# Plasmodium falciparum PF3D7_0709400 (Cg7 protein)

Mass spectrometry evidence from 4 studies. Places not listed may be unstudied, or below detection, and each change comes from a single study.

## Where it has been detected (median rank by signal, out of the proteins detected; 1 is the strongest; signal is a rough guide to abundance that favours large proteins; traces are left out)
gametocytes	rank 3000 of 4700 (1 study)

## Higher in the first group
GID2 knockout vs wild type, in Plasmodium falciparum parasites in cultured human red blood cells, whole cell lysate: 1.8-fold (n=5)
GD1 knockout vs wild type, day 3, in Plasmodium falciparum gametocytes in cultured human red blood cells: 1.9-fold (n=5)
GD1 knockout vs wild type, day 5, in Plasmodium falciparum gametocytes in cultured human red blood cells: 1.7-fold (n=5)

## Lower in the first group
DPL deletion vs wild type, day 6, in Plasmodium falciparum IGP2 gametocytes in cultured human red blood cells: 1.6-fold (n=4)
DPL deletion vs wild type, day 9, in Plasmodium falciparum IGP2 gametocytes in cultured human red blood cells: 2.5-fold (n=4)
DPL deletion vs wild type, day 12, in Plasmodium falciparum IGP2 gametocytes in cultured human red blood cells: 3.4-fold (n=4)

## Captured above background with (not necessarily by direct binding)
PhIL1-BirA-GFP with biotin vs wild-type 3D7 with biotin, in streptavidin pull-downs from Plasmodium falciparum PfPhIL1-BirA-GFP blood-stage parasites vs streptavidin pull-downs from Plasmodium falciparum 3D7 blood-stage parasites: 4.3-fold (n=2)
SPM3-BirA*-GFP pull-down vs parental control pull-down, in streptavidin pull-downs from Plasmodium falciparum 3D7-iGP stage III gametocytes grown in human erythrocytes: 2.8-fold (n=3)
PfSAMS-GFP-BirA pull-down vs wild-type NF54 control pull-down, in streptavidin pull-downs from schizont-stage Plasmodium falciparum NF54 parasites cultured in human erythrocytes: quantified only in PfSAMS BioID (n=3)